== Probable allantoicase (SPAC1F7.09c) in Schizosaccharomyces pombe [Q09913] ==

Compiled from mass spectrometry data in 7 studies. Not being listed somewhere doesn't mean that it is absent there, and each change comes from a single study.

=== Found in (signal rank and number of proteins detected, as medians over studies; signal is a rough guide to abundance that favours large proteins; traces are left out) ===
• cultured cells	rank 1200 of 2400 (2 studies, 450 to 1900)

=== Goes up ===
• thiamine (4 h, slp1 repression) vs 0 h — fission yeast p41-nmt1:slp1 cells grown in EMM — 1.6x (n=4)
• thiamine (5 h, slp1 repression) vs 0 h — fission yeast p41-nmt1:slp1 cells grown in EMM — 2.2x (n=4)
• thiamine (6 h, slp1 repression) vs 0 h — fission yeast p41-nmt1:slp1 cells grown in EMM — 2x (n=4)
• phosphate-free medium for 4 h vs before starvation — Schizosaccharomyces pombe whole-cell lysates — 1.8x
• phosphate-free medium for 8 h vs before starvation — Schizosaccharomyces pombe whole-cell lysates — 6.5x
• phosphate-free medium for 12 h vs before starvation — Schizosaccharomyces pombe whole-cell lysates — 5.6x
• phosphate-free medium for 24 h vs before starvation — Schizosaccharomyces pombe whole-cell lysates — 3.2x
• phosphate starvation for 12 h vs phosphate-replete medium — culture medium of Schizosaccharomyces pombe cells grown in defined synthetic medium for 12 h — 2.9x (n=3)

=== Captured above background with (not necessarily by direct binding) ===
• Ino80-3HA pull-down vs untagged control — anti-HA pull-downs from fission yeast cells — quantified only in Ino80-HA bait (n=3)
• Dal2-3xFLAG pull-down vs untagged control, at 150 mM NaCl — anti-FLAG pull-downs from fission yeast Schizosaccharomyces pombe cells — quantified only in Dal2 150 mM (n=3)
• Dal2-3xFLAG pull-down vs untagged control, at 500 mM NaCl — anti-FLAG pull-downs from fission yeast Schizosaccharomyces pombe cells — quantified only in Dal2 500 mM (n=3)